Pre-mRNA-splicing regulator WTAP (WTAP) in Sus scrofa

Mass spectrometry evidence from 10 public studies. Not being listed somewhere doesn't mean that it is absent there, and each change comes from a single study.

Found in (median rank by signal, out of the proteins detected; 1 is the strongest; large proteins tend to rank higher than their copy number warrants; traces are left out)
- granulosa cells	#1400 of 4300 (1 study)
- IPEC-J2 cells (Sus scrofa with Salmonella enterica)	#1300 of 2100 (1 study)
- peripheral blood mononuclear cells	#1700 of 2800 (1 study)
- pancreatic ductal organoids	#3200 of 8300 (1 study)
- pancreas	#3100 of 6500 (2 studies, 1900 to 4300)
- liver	#3400 of 5600 (1 study)
- endometrium	#3500 of 5100 (1 study)
- anterior pituitary cells	#4200 of 6400 (1 study)

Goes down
- 6 months vs 0 months old, small-body Lijiang pigs [longissimus dorsi muscle of small-body Lijiang pigs]: 1.8x (n=3)